# Arf-GAP with Rho-GAP domain, ANK repeat and PH domain-containing protein 2 (ARAP2), Homo sapiens

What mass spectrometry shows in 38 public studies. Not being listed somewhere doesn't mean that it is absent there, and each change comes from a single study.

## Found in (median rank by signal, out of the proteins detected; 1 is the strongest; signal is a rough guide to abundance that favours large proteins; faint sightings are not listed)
granulosa cells — rank 2100 of 4600 (1 study)
RC-K8 cells — rank 2800 of 7800 (1 study)
organotypic epidermis — rank 2800 of 6700 (1 study)
prefrontal cortex — rank 3200 of 8500 (1 study)
skin — rank 2200 of 3400 (1 study)
white matter — rank 3500 of 6900 (1 study)
MIA PaCa-2 cells — rank 4000 of 8600 (1 study)
SW1463 cells — rank 4000 of 8600 (1 study)
OCI-Ly1 cells — rank 4400 of 7900 (1 study)
PSN1 cells — rank 4700 of 8900 (1 study)
Jurkat cells — rank 4700 of 8100 (2 studies, 4600 to 4800)
KM12L4a cells — rank 3900 of 5600 (1 study)
urothelial cells — rank 4700 of 7500 (1 study)
urothelial cells (Homo sapiens with BK polyomavirus) — rank 4800 of 7500 (1 study)
head and neck squamous cell carcinoma tumor — rank 5500 of 9200 (1 study)
ARPE-19 cells — rank 5300 of 8300 (1 study)
HCT116 cells — rank 5300 of 8300 (1 study)
SW1990 cells — rank 4900 of 7000 (1 study)
1321N1 cells — rank 6200 of 11000 (1 study)
LS1034 cells — rank 5300 of 7900 (1 study)

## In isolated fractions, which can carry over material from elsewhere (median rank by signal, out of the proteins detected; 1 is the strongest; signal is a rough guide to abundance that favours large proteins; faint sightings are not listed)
angular gyrus, sarkosyl-insoluble fraction — rank 1100 of 7500 (1 study)
Jurkat cells, extracellular vesicles — rank 980 of 3600 (1 study)

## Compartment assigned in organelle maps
cytosol — NCI-H2009 cells

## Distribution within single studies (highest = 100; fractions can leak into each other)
BT-20 cells 100, HCC1419 cells 99, HCC38 cells 88, T47D cells 80, down to MDA-MB-157 cells 46
TALL-104 cells 100, COG-LL-355h cells 64, COG-LL-317 cells 63, MOLT-17 cells 60, down to MN-60 cells 15
SK-N-AS cells 100, CAL-33 cells 72, HEK293T cells 59, Jurkat cells 10

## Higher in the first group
term vs second trimester gestation [extracellular vesicles isolated from human amniotic fluid]: 5× (n=6)
passage 0 vs day 17 of differentiation [human induced pluripotent stem cells differentiated into keratinocytes in culture]: 1.6× (n=5)
IFN-γ (24 h) vs no IFN-γ, both with negative control siRNA [human NCI-H1944 lung adenocarcinoma cells]: 1.4× (n=3)
IFN-γ (24 h) vs no IFN-γ, both with PTP4A1 siRNA [human NCI-H1944 lung adenocarcinoma cells]: 1.5× (n=3)
IFN-γ (48 h) vs no IFN-γ, both with PTP4A1 siRNA [human NCI-H1944 lung adenocarcinoma cells]: 1.5× (n=3)
5 uM brequinar (7 days) vs DMSO [human PaTu-8902 pancreatic cancer cells]: 1.4× (n=3)
40 nM bis-HTE-dd-cGAMP for 18 h vs untreated [human THP-1 monocytic cells]: quantified only in bis-HTE-dd-cGAMP (n=4)

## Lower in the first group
large cell neuroendocrine carcinoma vs adenocarcinoma [early-stage non-small cell lung cancer tumours]: 1.3× (n=10)
WEHI-092 (6 h) vs DMSO [human MDA-MB-231 breast cancer cells]: quantified only in control 6 h (n=5)
TNF plus cycloheximide (24 h) vs before treatment [culture supernatant of human THP-1 cells]: 2.9× (n=4)

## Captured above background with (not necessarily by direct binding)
LYN-miniTurbo pull-down vs GFP-miniTurbo, both DMSO [streptavidin pull-downs of miniTurbo proximity labelling in human Flp-In T-REx 293 cells]: 13× (n=3)

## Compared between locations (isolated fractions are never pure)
nucleus vs cytosol, resting cells [Homo sapiens CD4+ T cells]: 1.4× lower (n=3)
membrane/organelle fraction vs cytosol, resting cells [Homo sapiens CD4+ T cells]: 2× lower (n=3)
100,000 g pellet vs 10,000 g pellet [extracellular vesicles from conditioned medium of human Jurkat cells]: 2.3× higher (n=3)

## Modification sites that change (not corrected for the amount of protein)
S1632 phosphorylation (Q8WZ64): 10% serum (10 min) vs untreated [human BT-474 cells]: 18× lower (n=4)
S279 phosphorylation (Q8WZ64): 30 min anti-IgM stimulation vs unstimulated, both with DMSO solvent [human BL-2 Burkitt lymphoma cells]: 2.3× lower (n=2)
Y415 tyrosine phosphorylation (Q8WZ64): 3-IB-PP1 (15 min) vs DMSO [human TMD8 B-cell lymphoma cells expressing analog-sensitive CSK-T266G]: 1.6× higher (n=2)
Y473 tyrosine phosphorylation (Q8WZ64): CSK inhibitor (15 min) vs DMSO [human HBL1 B-cell lymphoma cells]: 2.8× higher (n=3)
Y473 tyrosine phosphorylation (Q8WZ64): CSK inhibitor (120 min) vs DMSO [human HBL1 B-cell lymphoma cells]: 2.3× higher (n=3)
Y473 phosphotyrosine (Q8WZ64): BTK L528W vs wild-type BTK, both DMSO-treated [human TMD8 lymphoma cells expressing BTK]: 1.6× higher (n=2)
Y473 phosphotyrosine (Q8WZ64): pirtobrutinib vs DMSO in wild-type BTK cells [human TMD8 lymphoma cells expressing BTK]: 1.9× higher (n=2)
Y473 phosphotyrosine (Q8WZ64): pirtobrutinib vs DMSO in BTK L528W cells [human TMD8 lymphoma cells expressing BTK]: 1.4× higher (n=3)
Y473 tyrosine phosphorylation (Q8WZ64): 3-IB-PP1 (15 min) vs DMSO [human TMD8 B-cell lymphoma cells expressing analog-sensitive CSK-T266G]: 2.4× higher (n=2)
Y473 tyrosine phosphorylation (Q8WZ64): 3-IB-PP1 (120 min) vs DMSO [human TMD8 B-cell lymphoma cells expressing analog-sensitive CSK-T266G]: 1.8× higher (n=2)
Y473 tyrosine phosphorylation (Q8WZ64): CSK inhibitor (15 min) vs DMSO [human TMD8 B-cell lymphoma cells]: 4.3× higher (n=3)
Y473 tyrosine phosphorylation (Q8WZ64): CSK inhibitor (120 min) vs DMSO [human TMD8 B-cell lymphoma cells]: 1.7× higher (n=3)
Y77 tyrosine phosphorylation (Q8WZ64): CSK inhibitor (15 min) vs DMSO [human HBL1 B-cell lymphoma cells]: 2.5× higher (n=3)
Y77 phosphorylation (Q8WZ64): regorafenib, selumetinib, vemurafenib and GDC-0994 combination vs vehicle [human SW620 colorectal carcinoma cells]: 3× lower (n=2)
Y77 phosphotyrosine (Q8WZ64): BTK L528W vs wild-type BTK, both DMSO-treated [human TMD8 lymphoma cells expressing BTK]: 2.1× higher (n=2)
Y77 phosphotyrosine (Q8WZ64): pirtobrutinib vs DMSO in wild-type BTK cells [human TMD8 lymphoma cells expressing BTK]: 2.5× higher (n=2)
Y77 phosphotyrosine (Q8WZ64): pirtobrutinib vs DMSO in BTK L528W cells [human TMD8 lymphoma cells expressing BTK]: 1.7× higher (n=3)
Y77 tyrosine phosphorylation (Q8WZ64): CSK inhibitor (15 min) vs DMSO [human TMD8 B-cell lymphoma cells]: 3.3× higher (n=3)